# Caenorhabditis elegans Mitochondrial import receptor subunit TOM40 homolog (tomm-40)

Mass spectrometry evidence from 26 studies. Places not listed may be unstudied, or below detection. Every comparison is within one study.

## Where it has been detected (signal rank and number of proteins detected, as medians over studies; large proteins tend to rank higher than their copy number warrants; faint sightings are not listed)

• gravid adult	#600 of 3400 (1 study)
• whole body	#780 of 5200 (6 studies, 260 to 1700)
• L4 larva	#730 of 3800 (2 studies, 570 to 890)
• gonad	#600 of 2500 (1 study)
• larva	#820 of 3300 (1 study)
• germline	#380 of 720 (1 study)
• whole organism	#980 of 4100 (6 studies, 520 to 1600)
• young adult	#1200 of 4900 (3 studies, 730 to 2600)
• whole animal	#1300 of 5000 (3 studies, 760 to 2600)
• intestine	#880 of 2100 (1 study)
• adult worm	#880 of 2100 (1 study)
• whole worm	#870 of 1400 (1 study)
• dauer larva	#1300 of 3100 (1 study)

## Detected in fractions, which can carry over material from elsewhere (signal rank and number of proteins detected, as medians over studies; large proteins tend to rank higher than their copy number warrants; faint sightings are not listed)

• L4 larva, mitochondria	#430 of 5900 (1 study)
• whole animal, polysomes	#330 of 2900 (1 study)
• whole animal, insoluble fraction	#890 of 3900 (1 study)

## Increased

• L3 larvae (exiting dauer) vs dauer larvae, in whole daf-2(e1370) mutant Caenorhabditis elegans larvae: 3.2× (n=3)

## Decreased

• day 6 vs day 0, wild type, in insoluble protein aggregates from Caenorhabditis elegans: 1.9× (n=3)

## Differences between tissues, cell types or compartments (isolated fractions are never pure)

• gonad vs intestine, single-worm tissue, in Caenorhabditis elegans: 1.7× higher (n=6)
• gonad vs intestine, in Caenorhabditis elegans: 2.6× higher (n=3)